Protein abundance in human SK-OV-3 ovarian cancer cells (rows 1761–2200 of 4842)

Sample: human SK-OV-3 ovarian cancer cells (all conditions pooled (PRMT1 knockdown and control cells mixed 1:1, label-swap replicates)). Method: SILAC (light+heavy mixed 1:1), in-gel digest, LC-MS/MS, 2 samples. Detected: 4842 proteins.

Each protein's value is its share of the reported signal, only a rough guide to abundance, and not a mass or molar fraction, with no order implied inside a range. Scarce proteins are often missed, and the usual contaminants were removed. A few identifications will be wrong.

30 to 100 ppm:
AAAS (Aladin) [Q9NRG9]
AAMDC (Mth938 domain-containing protein) [Q9H7C9]
AARSD1 (Alanyl-tRNA editing protein Aarsd1) [Q9BTE6]
AASDHPPT (L-aminoadipate-semialdehyde dehydrogenase-phosphopantetheinyl transferase) [Q9NRN7]
ABCF3 (ATP-binding cassette sub-family F member 3) [Q9NUQ8]
ABHD10 (Palmitoyl-protein thioesterase ABHD10, mitochondrial) [Q9NUJ1]
ACTR10 (Actin-related protein 10) [Q9NZ32]
ADAM10 (Disintegrin and metalloproteinase domain-containing protein 10) [O14672]
ADISSP (Adipose-secreted signaling protein) [Q9GZN8]
AGFG1 (Arf-GAP domain and FG repeat-containing protein 1) [P52594]
AGTRAP (Type-1 angiotensin II receptor-associated protein) [Q6RW13]
ALAD (Delta-aminolevulinic acid dehydratase) [P13716]
ALDH5A1 (Succinate-semialdehyde dehydrogenase, mitochondrial) [P51649]
ANKHD1 (Ankyrin repeat and KH domain-containing protein 1) [Q8IWZ3]
AP3M1 (AP-3 complex subunit mu-1) [Q9Y2T2]
APIP (Methylthioribulose-1-phosphate dehydratase) [Q96GX9]
APLP2 (Amyloid beta precursor like protein 2) [Q06481]
APP (Amyloid-beta precursor protein) [P05067]
AQR (RNA helicase aquarius) [O60306]
ARFGAP1 (ADP-ribosylation factor GTPase-activating protein 1) [Q8N6T3]
ARFGAP2 (ADP-ribosylation factor GTPase-activating protein 2) [Q8N6H7]
ARFGAP3 (ADP-ribosylation factor GTPase-activating protein 3) [Q9NP61]
ARFGEF2 (Brefeldin A-inhibited guanine nucleotide-exchange protein 2) [Q9Y6D5]
ARFIP1 (Arfaptin-1) [P53367]
ARGLU1 (Arginine and glutamate-rich protein 1) [Q9NWB6]
ARHGEF1 (Rho guanine nucleotide exchange factor 1) [Q92888]
ARHGEF12 (Rho guanine nucleotide exchange factor 12) [Q9NZN5]
ARL5A/ARL5B (ADP-ribosylation factor-like protein 5A) [Q9Y689]
ARPC1A (Actin-related protein 2/3 complex subunit 1A) [Q92747]
ASF1A (Histone chaperone ASF1A) [Q9Y294]
ASPSCR1 (Tether containing UBX domain for GLUT4) [Q9BZE9]
ASRGL1 (Isoaspartyl peptidase/L-asparaginase) [Q7L266]
ATAD1 (Outer mitochondrial transmembrane helix translocase) [Q8NBU5]
ATG16L1 (Autophagy-related protein 16-1) [Q676U5]
ATG3 (Ubiquitin-like-conjugating enzyme ATG3) [Q9NT62]
ATG7 (Ubiquitin-like modifier-activating enzyme ATG7) [O95352]
ATP1B1 (Sodium/potassium-transporting ATPase subunit beta-1) [P05026]
ATP6AP2 (Renin receptor) [O75787]
ATRIP (ATR-interacting protein) [Q8WXE1]
ATXN2 (Ataxin-2) [Q99700]
BABAM2 (BRISC and BRCA1-A complex member 2) [Q9NXR7]
BACC1 (BPTF-associated chromatin complex component 1) [Q8IXM2]
BAG3 (BAG family molecular chaperone regulator 3) [O95817]
BASP1 (Brain acid soluble protein 1) [P80723]
BDH2 (Dehydrogenase/reductase SDR family member 6) [Q9BUT1]
BIN1 (Myc box-dependent-interacting protein 1) [O00499]
BPNT1 (3'(2'),5'-bisphosphate nucleotidase 1) [O95861]
BRK1 (Protein BRICK1) [Q8WUW1]
BROX (BRO1 domain-containing protein BROX) [Q5VW32]
C11orf68 (UPF0696 protein C11orf68) [Q9H3H3]
CAMK2D (Calcium/calmodulin-dependent protein kinase type II subunit delta) [Q13557]
CASK (Peripheral plasma membrane protein CASK) [O14936]
CASP7 (Caspase-7) [P55210]
CCDC22 (Coiled-coil domain-containing protein 22) [O60826]
CCDC6 (Coiled-coil domain-containing protein 6) [Q16204]
CD2AP (CD2-associated protein) [Q9Y5K6]
CD47 (Leukocyte surface antigen CD47) [Q08722]
CDK11A/CDK11B (Cyclin-dependent kinase 11A) [Q9UQ88]
CEBPZ (CCAAT/enhancer-binding protein zeta) [Q03701]
CENPE (Centromere-associated protein E) [Q02224]
CEP170 (Centrosomal protein of 170 kDa) [Q5SW79]
CFAP20 (Cilia- and flagella-associated protein 20) [Q9Y6A4]
CHMP4B (Charged multivesicular body protein 4b) [Q9H444]
CHMP6 (Charged multivesicular body protein 6) [Q96FZ7]
CHTOP (Chromatin target of PRMT1 protein) [Q9Y3Y2]
CIRBP (Cold-inducible RNA-binding protein) [Q14011]
CLINT1 (Clathrin interactor 1) [Q14677]
CLNS1A (Methylosome subunit pICln) [P54105]
CLPP (ATP-dependent Clp protease proteolytic subunit, mitochondrial) [Q16740]
CLPX (ATP-dependent clpX-like chaperone, mitochondrial) [O76031]
CLTA (Clathrin light chain A) [P09496]
CNOT9 (CCR4-NOT transcription complex subunit 9) [Q92600]
COA3 (Cytochrome c oxidase assembly factor 3 homolog, mitochondrial) [Q9Y2R0]
COL5A1 (Collagen alpha-1(V) chain) [P20908]
COMMD2 (COMM domain-containing protein 2) [Q86X83]
COMMD9 (COMM domain-containing protein 9) [Q9P000]
COPS3 (COP9 signalosome complex subunit 3) [Q9UNS2]
COPS5 (COP9 signalosome complex subunit 5) [Q92905]
COPS7A (COP9 signalosome complex subunit 7a) [Q9UBW8]
CPNE2 (Copine-2) [Q96FN4]
CPSF2 (Cleavage and polyadenylation specificity factor subunit 2) [Q9P2I0]
CPSF3 (Cleavage and polyadenylation specificity factor subunit 3) [Q9UKF6]
CRAT (Carnitine O-acetyltransferase) [P43155]
CSK (Tyrosine-protein kinase CSK) [P41240]
CSNK1A1 (Casein kinase I isoform alpha) [P48729]
CTSA (Lysosomal protective protein) [P10619]
CUL1 (Cullin-1) [Q13616]
CUL4A (Cullin-4A) [Q13619]
CUL5 (Cullin-5) [Q93034]
CYC1 (Cytochrome c1, heme protein, mitochondrial) [P08574]
CZIB (CXXC motif containing zinc binding protein) [Q9NWV4]
DAP3 (Small ribosomal subunit protein mS29) [P51398]
DAZAP1 (DAZ-associated protein 1) [Q96EP5]
DBNL (Drebrin-like protein) [Q9UJU6]
DCPS (m7GpppX diphosphatase) [Q96C86]
DDAH2 (Putative hydrolase DDAH2) [O95865]
DDX24 (ATP-dependent RNA helicase DDX24) [Q9GZR7]
DDX50 (ATP-dependent RNA helicase DDX50) [Q9BQ39]
DENR (Density-regulated protein) [O43583]
DERA (Deoxyribose-phosphate aldolase) [Q9Y315]
DFFA (DNA fragmentation factor subunit alpha) [O00273]
DHRS4 (Dehydrogenase/reductase SDR family member 4) [Q9BTZ2]
DHX29 (ATP-dependent RNA helicase DHX29) [Q7Z478]
DHX30 (ATP-dependent RNA helicase DHX30) [Q7L2E3]
DHX36 (ATP-dependent DNA/RNA helicase DHX36) [Q9H2U1]
DHX38 (Pre-mRNA-splicing factor ATP-dependent RNA helicase PRP16) [Q92620]
DIDO1 (Death-inducer obliterator 1) [Q9BTC0]
DIS3 (Exosome complex exonuclease RRP44) [Q9Y2L1]
DNAAF5 (Dynein axonemal assembly factor 5) [Q86Y56]
DNAJA3 (DnaJ homolog subfamily A member 3, mitochondrial) [Q96EY1]
DNAJB11 (DnaJ homolog subfamily B member 11) [Q9UBS4]
DNAJC3 (DnaJ homolog subfamily C member 3) [Q13217]
DYNC1LI1 (Cytoplasmic dynein 1 light intermediate chain 1) [Q9Y6G9]
DYNC2H1 (Cytoplasmic dynein 2 heavy chain 1) [Q8NCM8]
EBNA1BP2 (Probable rRNA-processing protein EBP2) [Q99848]
EHBP1L1 (EH domain-binding protein 1-like protein 1) [Q8N3D4]
EIF2B4 (Translation initiation factor eIF2B subunit delta) [Q9UI10]
EIF2B5 (Translation initiation factor eIF2B subunit epsilon) [Q13144]
EMG1 (Ribosomal RNA small subunit methyltransferase NEP1) [Q92979]
ENAH (Protein enabled homolog) [Q8N8S7]
EPS15 (Epidermal growth factor receptor substrate 15) [P42566]
ERGIC1 (Endoplasmic reticulum-Golgi intermediate compartment protein 1) [Q969X5]
EWSR1 (RNA-binding protein EWS) [Q01844]
EXOC4 (Exocyst complex component 4) [Q96A65]
EXOSC10 (Exosome complex component 10) [Q01780]
EXOSC2 (Exosome complex component RRP4) [Q13868]
FAF1 (FAS-associated factor 1) [Q9UNN5]
FAHD1 (Oxaloacetate tautomerase FAHD1, mitochondrial) [Q6P587]
FAM114A2 (Protein FAM114A2) [Q9NRY5]
FAM3C (Protein FAM3C) [Q92520]
FAU (Ubiquitin-like FUBI-ribosomal protein eS30 fusion protein) [P62861]
FECH (Ferrochelatase, mitochondrial) [P22830]
FKBP15 (FK506-binding protein 15) [Q5T1M5]
FKBP9 (Peptidyl-prolyl cis-trans isomerase FKBP9) [O95302]
FLYWCH2 (FLYWCH family member 2) [Q96CP2]
FMR1 (Fragile X messenger ribonucleoprotein 1) [Q06787]
FTSJ3 (pre-rRNA 2'-O-ribose RNA methyltransferase FTSJ3) [Q8IY81]
GAK (Cyclin-G-associated kinase) [O14976]
GALNT2 (Polypeptide N-acetylgalactosaminyltransferase 2) [Q10471]
GALNT7 (N-acetylgalactosaminyltransferase 7) [Q86SF2]
GAR1 (H/ACA ribonucleoprotein complex subunit 1) [Q9NY12]
GBF1 (Golgi-specific brefeldin A-resistance guanine nucleotide exchange factor 1) [Q92538]
GNL3 (Guanine nucleotide-binding protein-like 3) [Q9BVP2]
GNS (N-acetylglucosamine-6-sulfatase) [P15586]
GOLGA2 (Golgin subfamily A member 2) [Q08379]
GOPC (Golgi-associated PDZ and coiled-coil motif-containing protein) [Q9HD26]
GOSR1 (Golgi SNAP receptor complex member 1) [O95249]
GOT1 (Aspartate aminotransferase, cytoplasmic) [P17174]
GPS1 (COP9 signalosome complex subunit 1) [Q13098]
GRWD1 (Glutamate-rich WD repeat-containing protein 1) [Q9BQ67]
GSK3B (Glycogen synthase kinase-3 beta) [P49841]
GSTK1 (Glutathione S-transferase kappa 1) [Q9Y2Q3]
GSTM3 (Glutathione S-transferase Mu 3) [P21266]
GTF3C1 (General transcription factor 3C polypeptide 1) [Q12789]
GYS1 (Glycogen [starch] synthase, muscle) [P13807]
HAGH (Hydroxyacylglutathione hydrolase, mitochondrial) [Q16775]
HDAC1 (Histone deacetylase 1) [Q13547]
HDDC2 (5'-deoxynucleotidase HDDC2) [Q7Z4H3]
HDHD5 (Haloacid dehalogenase-like hydrolase domain-containing 5) [Q9BXW7]
HECTD1 (E3 ubiquitin-protein ligase HECTD1) [Q9ULT8]
HIP1R (Huntingtin-interacting protein 1-related protein) [O75146]
HNRNPH2 (Heterogeneous nuclear ribonucleoprotein H2) [P55795]
HSD17B8 ((3R)-3-hydroxyacyl-CoA dehydrogenase) [Q92506]
HSPA2 (Heat shock-related 70 kDa protein 2) [P54652]
HSPBP1 (Hsp70-binding protein 1) [Q9NZL4]
HSPG2 (Basement membrane-specific heparan sulfate proteoglycan core protein) [P98160]
IFI35 (Interferon-induced 35 kDa protein) [P80217]
IFITM3/IFITM1/IFITM2 (Interferon-induced transmembrane protein 3) [Q01628]
IGFBP7 (Insulin-like growth factor-binding protein 7) [Q16270]
IK (Protein Red) [Q13123]
ILVBL (2-hydroxyacyl-CoA lyase 2) [A1L0T0]
IQGAP2 (Ras GTPase-activating-like protein IQGAP2) [Q13576]
IRF2BPL (Probable E3 ubiquitin-protein ligase IRF2BPL) [Q9H1B7]
ISOC1 (Isochorismatase domain-containing protein 1) [Q96CN7]
ITPA (Inosine triphosphate pyrophosphatase) [Q9BY32]
KDM1A (Lysine-specific histone demethylase 1A) [O60341]
KIF13B (Kinesin-like protein KIF13B) [Q9NQT8]
KNTC1 (Kinetochore-associated protein 1) [P50748]
KPNA3 (Importin subunit alpha-4) [O00505]
L1CAM (Neural cell adhesion molecule L1) [P32004]
LAMA5 (Laminin subunit alpha-5) [O15230]
LAMB1 (Laminin subunit beta-1) [P07942]
LAMTOR1 (Ragulator complex protein LAMTOR1) [Q6IAA8]
LAMTOR4 (Ragulator complex protein LAMTOR4) [Q0VGL1]
LGALS3BP (Galectin-3-binding protein) [Q08380]
LIMA1 (LIM domain and actin-binding protein 1) [Q9UHB6]
LLGL2 (LLGL scribble cell polarity complex component 2) [Q6P1M3]
LNPEP (Leucyl-cystinyl aminopeptidase) [Q9UIQ6]
LPP (Lipoma-preferred partner) [Q93052]
LRBA (Lipopolysaccharide-responsive and beige-like anchor protein) [P50851]
LSM14A (Protein LSM14 homolog A) [Q8ND56]
LSM8 (U6 snRNA-associated Sm-like protein LSm8) [O95777]
LUC7L (Putative RNA-binding protein Luc7-like 1) [Q9NQ29]
LXN (Latexin) [Q9BS40]
MAGT1 (Dolichyl-diphosphooligosaccharide--protein glycosyltransferase subunit MAGT1) [Q9H0U3]
MAIP1 (m-AAA protease-interacting protein 1, mitochondrial) [Q8WWC4]
MAN2B1 (Lysosomal alpha-mannosidase) [O00754]
MAP1S (Microtubule-associated protein 1S) [Q66K74]
MAP4K4/TNIK (Mitogen-activated protein kinase kinase kinase kinase 4) [O95819]
MAP7D1 (MAP7 domain-containing protein 1) [Q3KQU3]
MAPK9/MAPK10 (Mitogen-activated protein kinase 9) [P45984]
MBOAT7 (Membrane-bound acylglycerophosphatidylinositol O-acyltransferase MBOAT7) [Q96N66]
MCCC2 (Methylcrotonoyl-CoA carboxylase beta chain, mitochondrial) [Q9HCC0]
MCMBP (Mini-chromosome maintenance complex-binding protein) [Q9BTE3]
METTL26 (Methyltransferase-like 26) [Q96S19]
MFN2 (Mitofusin-2) [O95140]
MGLL (Monoglyceride lipase) [Q99685]
MICU1 (Calcium uptake protein 1, mitochondrial) [Q9BPX6]
MIX23 (Protein MIX23) [Q4VC31]
MMAB (Corrinoid adenosyltransferase MMAB) [Q96EY8]
MRPL24 (Large ribosomal subunit protein uL24m) [Q96A35]
MRPL27 (Large ribosomal subunit protein bL27m) [Q9P0M9]
MRPL4 (Large ribosomal subunit protein uL4m) [Q9BYD3]
MRPL43 (Large ribosomal subunit protein mL43) [Q8N983]
MRPL44 (Large ribosomal subunit protein mL44) [Q9H9J2]
MRPL46 (Large ribosomal subunit protein mL46) [Q9H2W6]
MRPS2 (Small ribosomal subunit protein uS2m) [Q9Y399]
MRPS23 (Small ribosomal subunit protein mS23) [Q9Y3D9]
MRPS9 (Small ribosomal subunit protein uS9m) [P82933]
MRRF (Ribosome-recycling factor, mitochondrial) [Q96E11]
MTA1 (Metastasis-associated protein MTA1) [Q13330]
MTPN (Myotrophin) [P58546]
MTX2 (Metaxin-2) [O75431]
NADK2 (NAD kinase 2, mitochondrial) [Q4G0N4]
NAPG (Gamma-soluble NSF attachment protein) [Q99747]
NCBP2 (Nuclear cap-binding protein subunit 2) [P52298]
NDRG3 (Protein NDRG3) [Q9UGV2]
NDUFA12 (NADH dehydrogenase [ubiquinone] 1 alpha subcomplex subunit 12) [Q9UI09]
NDUFA6 (NADH dehydrogenase [ubiquinone] 1 alpha subcomplex subunit 6) [P56556]
NDUFA8 (NADH dehydrogenase [ubiquinone] 1 alpha subcomplex subunit 8) [P51970]
NDUFAF3 (NADH dehydrogenase [ubiquinone] 1 alpha subcomplex assembly factor 3) [Q9BU61]
NDUFAF4 (NADH dehydrogenase [ubiquinone] 1 alpha subcomplex assembly factor 4) [Q9P032]
NDUFB5 (NADH dehydrogenase [ubiquinone] 1 beta subcomplex subunit 5, mitochondrial) [O43674]
NDUFB9 (NADH dehydrogenase [ubiquinone] 1 beta subcomplex subunit 9) [Q9Y6M9]
NDUFC2/NDUFC2-KCTD14 (NADH dehydrogenase [ubiquinone] 1 subunit C2) [O95298]
NDUFS8 (NADH dehydrogenase [ubiquinone] iron-sulfur protein 8, mitochondrial) [O00217]
NDUFV1 (NADH dehydrogenase [ubiquinone] flavoprotein 1, mitochondrial) [P49821]
NEK7 (Serine/threonine-protein kinase Nek7) [Q8TDX7]
NEMF (Ribosome quality control complex subunit NEMF) [O60524]
NIPBL (Nipped-B-like protein) [Q6KC79]
NME3 (Nucleoside diphosphate kinase 3) [Q13232]
NOC2L (Nucleolar complex protein 2 homolog) [Q9Y3T9]
NOC4L (Nucleolar complex protein 4 homolog) [Q9BVI4]
NOP2 (28S rRNA (cytosine(4447)-C(5))-methyltransferase) [P46087]
NPC1 (NPC intracellular cholesterol transporter 1) [O15118]
NUCB2 (Nucleobindin-2) [P80303]
NUDCD1 (NudC domain-containing protein 1) [Q96RS6]
NUDT9 (ADP-ribose pyrophosphatase, mitochondrial) [Q9BW91]
NUMB (Protein numb homolog) [P49757]
NUP50 (Nuclear pore complex protein Nup50) [Q9UKX7]
NUP85 (Nuclear pore complex protein Nup85) [Q9BW27]
OBSL1 (Obscurin-like protein 1) [O75147]
ORMDL1 (ORM1-like protein 1) [Q9P0S3]
OSBPL8 (Oxysterol-binding protein-related protein 8) [Q9BZF1]
OSTC (Oligosaccharyltransferase complex subunit OSTC) [Q9NRP0]
OXSR1 (Serine/threonine-protein kinase OSR1) [O95747]
PACS1 (Phosphofurin acidic cluster sorting protein 1) [Q6VY07]
PACSIN3 (Protein kinase C and casein kinase substrate in neurons protein 3) [Q9UKS6]
PAIP1 (Polyadenylate-binding protein-interacting protein 1) [Q9H074]
PAM16 (Mitochondrial import inner membrane translocase subunit TIM16) [Q9Y3D7]
PAPOLA (Poly(A) polymerase alpha) [P51003]
PATJ (InaD-like protein) [Q8NI35]
PCBD1 (Pterin-4-alpha-carbinolamine dehydratase) [P61457]
PCID2 (PCI domain-containing protein 2) [Q5JVF3]
PCM1 (Pericentriolar material 1 protein) [Q15154]
PCYT1A (Choline-phosphate cytidylyltransferase A) [P49585]
PDCD11 (Protein RRP5 homolog) [Q14690]
PDCD6 (Programmed cell death protein 6) [O75340]
PEA15 (Astrocytic phosphoprotein PEA-15) [Q15121]
PEF1 (Peflin) [Q9UBV8]
PEPD (Xaa-Pro dipeptidase) [P12955]
PEX11B (Peroxisomal membrane protein 11B) [O96011]
PFDN4 (Prefoldin subunit 4) [Q9NQP4]
PFDN6 (Prefoldin subunit 6) [O15212]
PHF5A (PHD finger-like domain-containing protein 5A) [Q7RTV0]
PIGS (GPI-anchor transamidase component PIGS) [Q96S52]
PIGT (GPI-anchor transamidase component PIGT) [Q969N2]
PIK3R4 (Phosphoinositide 3-kinase regulatory subunit 4) [Q99570]
PIN4 (Peptidyl-prolyl cis-trans isomerase NIMA-interacting 4) [Q9Y237]
PIP4K2C (Phosphatidylinositol 5-phosphate 4-kinase type-2 gamma) [Q8TBX8]
PLCD3 (1-phosphatidylinositol 4,5-bisphosphate phosphodiesterase delta-3) [Q8N3E9]
PLOD2 (Procollagen-lysine,2-oxoglutarate 5-dioxygenase 2) [O00469]
PLXNB2 (Plexin-B2) [O15031]
PMM2 (Phosphomannomutase 2) [O15305]
PMPCA (Mitochondrial-processing peptidase subunit alpha) [Q10713]
PMPCB (Mitochondrial-processing peptidase subunit beta) [O75439]
PMVK (Phosphomevalonate kinase) [Q15126]
PNPLA6 (Patatin-like phospholipase domain-containing protein 6) [Q8IY17]
PNPO (Pyridoxine-5'-phosphate oxidase) [Q9NVS9]
POLD1 (DNA polymerase delta catalytic subunit) [P28340]
POLDIP2 (Polymerase delta-interacting protein 2) [Q9Y2S7]
POLE3 (DNA polymerase epsilon subunit 3) [Q9NRF9]
POLR1C (DNA-directed RNA polymerases I and III subunit RPAC1) [O15160]
POLR2H (DNA-directed RNA polymerases I, II, and III subunit RPABC3) [P52434]
POLRMT (DNA-directed RNA polymerase, mitochondrial) [O00411]
POR (NADPH--cytochrome P450 reductase) [P16435]
PPIE (Peptidyl-prolyl cis-trans isomerase E) [Q9UNP9]
PPIF (Peptidyl-prolyl cis-trans isomerase F, mitochondrial) [P30405]
PPIH (Peptidyl-prolyl cis-trans isomerase H) [O43447]
PPME1 (Protein phosphatase methylesterase 1) [Q9Y570]
PPP1CC (Serine/threonine-protein phosphatase PP1-gamma catalytic subunit) [P36873]
PPP4C (Serine/threonine-protein phosphatase 4 catalytic subunit) [P60510]
PPP4R3A (Serine/threonine-protein phosphatase 4 regulatory subunit 3A) [Q6IN85]
PPT1 (Palmitoyl-protein thioesterase 1) [P50897]
PRKAA1 (5'-AMP-activated protein kinase catalytic subunit alpha-1) [Q13131]
PRKCA (Protein kinase C alpha type) [P17252]
PRP4K (Serine/threonine-protein kinase PRP4 homolog) [Q13523]
PRPF4 (U4/U6 small nuclear ribonucleoprotein Prp4) [O43172]
PRPS2 (Ribose-phosphate pyrophosphokinase 2) [P11908]
PSMB9 (Proteasome subunit beta type-9) [P28065]
PSMD9 (26S proteasome non-ATPase regulatory subunit 9) [O00233]
PSMF1 (Proteasome inhibitor PI31 subunit) [Q92530]
PSMG2 (Proteasome assembly chaperone 2) [Q969U7]
PTBP3 (Polypyrimidine tract-binding protein 3) [O95758]
PTCD3 (Small ribosomal subunit protein mS39) [Q96EY7]
PTK2 (Focal adhesion kinase 1) [Q05397]
PTPRF (Receptor-type tyrosine-protein phosphatase F) [P10586]
PUM1 (Pumilio homolog 1) [Q14671]
PURB (Transcriptional regulator protein Pur-beta) [Q96QR8]
PWP1 (Periodic tryptophan protein 1 homolog) [Q13610]
PXN (Paxillin) [P49023]
QNG1 (Queuosine 5'-phosphate N-glycosylase/hydrolase) [Q5T6V5]
RAB11FIP1 (Rab11 family-interacting protein 1) [Q6WKZ4]
RAB12 (Ras-related protein Rab-12) [Q6IQ22]
RAB4A (Ras-related protein Rab-4A) [P20338]
RAB8B (Ras-related protein Rab-8B) [Q92930]
RAP2B (Ras-related protein Rap-2b) [P61225]
RBBP9 (Serine hydrolase RBBP9) [O75884]
RBFOX2/RBFOX1 (RNA binding protein fox-1 homolog 2) [O43251]
RBM12B (RNA-binding protein 12B) [Q8IXT5]
RBM22 (Pre-mRNA-splicing factor RBM22) [Q9NW64]
RBM26 (RNA-binding protein 26) [Q5T8P6]
RBM33 (RNA-binding protein 33) [Q96EV2]
RCN2 (Reticulocalbin-2) [Q14257]
RER1 (Protein RER1) [O15258]
REXO2 (Oligoribonuclease, mitochondrial) [Q9Y3B8]
RNF40 (E3 ubiquitin-protein ligase BRE1B) [O75150]
RPA2 (Replication protein A 32 kDa subunit) [P15927]
RPL36AL (Ribosomal protein eL42-like) [Q969Q0]
RPL37 (Large ribosomal subunit protein eL37) [P61927]
RPRD1A (Regulation of nuclear pre-mRNA domain-containing protein 1A) [Q96P16]
RPRD1B (Regulation of nuclear pre-mRNA domain-containing protein 1B) [Q9NQG5]
RPS6KA3 (Ribosomal protein S6 kinase alpha-3) [P51812]
RRAD (GTP-binding protein RAD) [P55042]
RRAGC/RRAGD (Ras-related GTP-binding protein C) [Q9HB90]
RRS1 (Ribosome biogenesis regulatory protein homolog) [Q15050]
RUFY2 (RUN and FYVE domain-containing protein 2) [Q8WXA3]
SAFB2 (Scaffold attachment factor B2) [Q14151]
SAMD9 (Sterile alpha motif domain-containing protein 9) [Q5K651]
SAMM50 (Sorting and assembly machinery component 50 homolog) [Q9Y512]
SARS2 (Serine--tRNA ligase, mitochondrial) [Q9NP81]
SCAMP2 (Secretory carrier-associated membrane protein 2) [O15127]
SCAMP3 (Secretory carrier-associated membrane protein 3) [O14828]
SCO2 (Protein SCO2 homolog, mitochondrial) [O43819]
SCRN1 (Secernin-1) [Q12765]
SCYL1 (N-terminal kinase-like protein) [Q96KG9]
SDF2 (Stromal cell-derived factor 2) [Q99470]
SDF4 (45 kDa calcium-binding protein) [Q9BRK5]
SEC23B (Protein transport protein Sec23B) [Q15437]
SEC23IP (SEC23-interacting protein) [Q9Y6Y8]
SEC24B (Protein transport protein Sec24B) [O95487]
SELENOS (Selenoprotein S) [Q9BQE4]
SEPHS1 (Selenide, water dikinase 1) [P49903]
SETD3 (Actin-histidine N-methyltransferase) [Q86TU7]
SF3B4 (Splicing factor 3B subunit 4) [Q15427]
SGPL1 (Sphingosine-1-phosphate lyase 1) [O95470]
SIN3A (Paired amphipathic helix protein Sin3a) [Q96ST3]
SNAPIN (SNARE-associated protein Snapin) [O95295]
SNRNP40 (U5 small nuclear ribonucleoprotein 40 kDa protein) [Q96DI7]
SNX27 (Sorting nexin-27) [Q96L92]
SNX4 (Sorting nexin-4) [O95219]
SNX9 (Sorting nexin-9) [Q9Y5X1]
SPC24 (Kinetochore protein Spc24) [Q8NBT2]
SPTBN2 (Spectrin beta chain, non-erythrocytic 2) [O15020]
SQOR (Sulfide:quinone oxidoreductase, mitochondrial) [Q9Y6N5]
SRM (Spermidine synthase) [P19623]
SRRM1 (Serine/arginine repetitive matrix protein 1) [Q8IYB3]
SRSF11 (Serine/arginine-rich splicing factor 11) [Q05519]
STAMBP (STAM-binding protein) [O95630]
STAT5B/STAT5A (Signal transducer and activator of transcription 5B) [P51692]
STRBP (Spermatid perinuclear RNA-binding protein) [Q96SI9]
STRN (Striatin) [O43815]
STRN3 (Striatin-3) [Q13033]
STT3B (Dolichyl-diphosphooligosaccharide--protein glycosyltransferase subunit STT3B) [Q8TCJ2]
STUB1 (E3 ubiquitin-protein ligase CHIP) [Q9UNE7]
STX12 (Syntaxin-12) [Q86Y82]
STX4 (Syntaxin-4) [Q12846]
TACO1 (Translational activator of cytochrome c oxidase 1) [Q9BSH4]
TAP2 (Antigen peptide transporter 2) [Q03519]
TBC1D2 (TBC1 domain family member 2A) [Q9BYX2]
TBCE (Tubulin-specific chaperone E) [Q15813]
TBL1XR1 (F-box-like/WD repeat-containing protein TBL1XR1) [Q9BZK7]
TCOF1 (Treacle protein) [Q13428]
THOC2 (THO complex subunit 2) [Q8NI27]
TIPRL (TIP41-like protein) [O75663]
TKFC (Triokinase/FMN cyclase) [Q3LXA3]
TLN2 (Talin-2) [Q9Y4G6]
TMEM205 (Transmembrane protein 205) [Q6UW68]
TMEM245 (Transmembrane protein 245) [Q9H330]
TMEM97 (Sigma intracellular receptor 2) [Q5BJF2]
TMX3 (Protein disulfide-isomerase TMX3) [Q96JJ7]
TPM1 (Tropomyosin alpha-1 chain) [P09493]
TRAPPC5 (Trafficking protein particle complex subunit 5) [Q8IUR0]
TRAPPC6B (Trafficking protein particle complex subunit 6B) [Q86SZ2]
TRIM33 (E3 ubiquitin-protein ligase TRIM33) [Q9UPN9]
TRIOBP (TRIO and F-actin-binding protein) [Q9H2D6]
TRMT10C (tRNA methyltransferase 10 homolog C) [Q7L0Y3]
TRMT2B (tRNA (uracil-5-)-methyltransferase homolog B) [Q96GJ1]
TRRAP (Transformation/transcription domain-associated protein) [Q9Y4A5]
TTC9C (Tetratricopeptide repeat protein 9C) [Q8N5M4]
TUBGCP2 (Gamma-tubulin complex component 2) [Q9BSJ2]
TXNDC9 (Thioredoxin domain-containing protein 9) [O14530]
UACA (Uveal autoantigen with coiled-coil domains and ankyrin repeats) [Q9BZF9]
UAP1 (UDP-N-acetylhexosamine pyrophosphorylase) [Q16222]
UBE2O ((E3-independent) E2 ubiquitin-conjugating enzyme) [Q9C0C9]
UBE2V2 (Ubiquitin-conjugating enzyme E2 variant 2) [Q15819]
UBQLN1 (Ubiquilin-1) [Q9UMX0]
UBXN4 (UBX domain-containing protein 4) [Q92575]
UBXN7 (UBX domain-containing protein 7) [O94888]
UCHL3 (Ubiquitin carboxyl-terminal hydrolase isozyme L3) [P15374]
UFM1 (Ubiquitin-fold modifier 1) [P61960]
UQCRQ (Cytochrome b-c1 complex subunit 8) [O14949]
VAMP7 (Vesicle-associated membrane protein 7) [P51809]
VAMP8 (Vesicle-associated membrane protein 8) [Q9BV40]
VPS25 (Vacuolar protein-sorting-associated protein 25) [Q9BRG1]
VPS26B (Vacuolar protein sorting-associated protein 26B) [Q4G0F5]
VPS4A (Vacuolar protein sorting-associated protein 4A) [Q9UN37]
VTI1B (Vesicle transport through interaction with t-SNAREs homolog 1B) [Q9UEU0]
WASF2 (Actin-binding protein WASF2) [Q9Y6W5]
WASHC2A (WASH complex subunit 2A) [Q641Q2]
WDR11 (WD repeat-containing protein 11) [Q9BZH6]
WDR3 (WD repeat-containing protein 3) [Q9UNX4]
WDR43 (WD repeat-containing protein 43) [Q15061]
WDR77 (Methylosome protein WDR77) [Q9BQA1]
XAB2 (Pre-mRNA-splicing factor SYF1) [Q9HCS7]
XRCC1 (DNA repair protein XRCC1) [P18887]
YES1 (Tyrosine-protein kinase Yes) [P07947]
YY1 (Transcriptional repressor protein YY1) [P25490]
ZNF638 (Zinc finger protein 638) [Q14966]
ZYX (Zyxin) [Q15942]